Sodium/potassium-transporting ATPase subunit beta (ATP1B3) in Canis lupus

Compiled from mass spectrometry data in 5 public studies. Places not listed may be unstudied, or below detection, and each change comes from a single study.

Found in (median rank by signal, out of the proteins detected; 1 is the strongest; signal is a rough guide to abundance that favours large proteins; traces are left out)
* endothelial colony-forming cells: #540 of 7200 (1 study)
* SI-6 cells (Canis lupus familiaris with Influenza A virus): #760 of 1300 (1 study)
* MDCK cells (Canis lupus familiaris with Influenza A virus): #860 of 1300 (1 study)

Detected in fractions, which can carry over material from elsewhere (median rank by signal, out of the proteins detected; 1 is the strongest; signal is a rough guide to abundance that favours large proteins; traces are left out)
* cecum, mucus: #120 of 2700 (1 study)
* distal colon, mucus: #150 of 3600 (1 study)
* ileum, mucus: #150 of 3100 (1 study)
* proximal colon, mucus: #180 of 3200 (1 study)
* jejunum, mucus: #230 of 3500 (1 study)
* dog uterine stromal cells, extracellular vesicles: #210 of 2200 (1 study)
* duodenum, mucus: #290 of 3300 (1 study)
* cerebrospinal fluid, extracellular vesicles: #200 of 1300 (1 study)

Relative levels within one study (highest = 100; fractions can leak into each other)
* cecum mucus 100, distal colon mucus 88, ileum mucus 83, proximal colon mucus 72, down to stomach mucus 1

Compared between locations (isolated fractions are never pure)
* SEC fraction 3 (EV-enriched) vs intact CSF [pooled cerebrospinal fluid from dogs]: quantified only in SEC fraction 3 (n=3)
* SEC fraction 3 vs SEC fraction 5 [pooled cerebrospinal fluid from dogs]: 62-fold higher (n=3)